# Cadherin-2 (cdh2) in Danio rerio [Q90275]

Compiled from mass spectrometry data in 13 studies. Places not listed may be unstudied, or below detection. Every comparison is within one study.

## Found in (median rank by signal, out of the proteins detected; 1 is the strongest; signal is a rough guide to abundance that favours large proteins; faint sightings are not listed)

* ventricle	no. 280 of 5000 (1 study)
* atrium	no. 360 of 5300 (1 study)
* heart	no. 260 of 1200 (1 study)
* retina	no. 280 of 1300 (1 study)
* heart ventricle	no. 250 of 440 (1 study)
* liver	no. 1000 of 5200 (1 study)
* heart atrium	no. 480 of 830 (1 study)
* larval trunk	no. 1500 of 5700 (1 study)
* PAC2 cells	no. 1700 of 6400 (1 study)
* larva	no. 1300 of 3500 (2 studies, 550 to 2000)
* embryo	no. 2000 of 7700 (1 study)
* eye	no. 1500 of 2700 (1 study)

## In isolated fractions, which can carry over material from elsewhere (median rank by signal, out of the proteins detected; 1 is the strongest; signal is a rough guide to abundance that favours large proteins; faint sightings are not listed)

* lens, nucleus	no. 260 of 1500 (1 study)

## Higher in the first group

* whole eyes of adult zebrafish; bbs1 knockout vs wild type: 2.9-fold (n=4)
* zebrafish PAC2 embryonic cell line cultured cells; day 14 (stationary phase) vs day 8 (exponential phase): 1.9-fold (n=4)
* zebrafish PAC2 embryonic cell line cultured cells; day 28 (late stationary phase) vs day 4 (early exponential phase): 2.3-fold (n=3)
* zebrafish PAC2 embryonic cell line cultured cells; day 18 (early stationary phase) vs day 7 (mid-exponential phase): 1.6-fold (n=3)

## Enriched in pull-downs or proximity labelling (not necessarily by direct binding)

* BONCAT (DBCO-agarose click) pull-downs from whole zebrafish larvae; AHA-labeled (4 mM, 48 h) vs unlabeled control: quantified only in AHA 48 h (n=3)

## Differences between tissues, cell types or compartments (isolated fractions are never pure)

* lens of adult wild-type AB zebrafish; lens nucleus vs lens cortex: 3.1-fold higher (n=3)